**Trypanosoma cruzi TCDM_09575, Trichohyalin**

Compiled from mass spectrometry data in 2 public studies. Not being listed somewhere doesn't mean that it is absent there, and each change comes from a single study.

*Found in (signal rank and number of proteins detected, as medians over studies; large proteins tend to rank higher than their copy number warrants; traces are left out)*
- cultured cells [#730 of 3400 (2 studies, 670 to 800)]
- cultured cells (Trypanosoma cruzi with Rattus norvegicus) [#840 of 3100 (1 study)]

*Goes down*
- Trypanosoma cruzi Sylvio X10 metacyclic trypomastigotes purified from culture vs Trypanosoma cruzi Sylvio X10 epimastigotes from axenic culture | metacyclic trypomastigotes vs epimastigotes | 4.2× (n=4)
- Trypanosoma cruzi Sylvio X10 cell culture-derived trypomastigotes from infected H9-C2 cardiomyocyte cultures vs Trypanosoma cruzi Sylvio X10 epimastigotes from axenic culture | cell-derived trypomastigotes vs epimastigotes | 3.3× (n=4)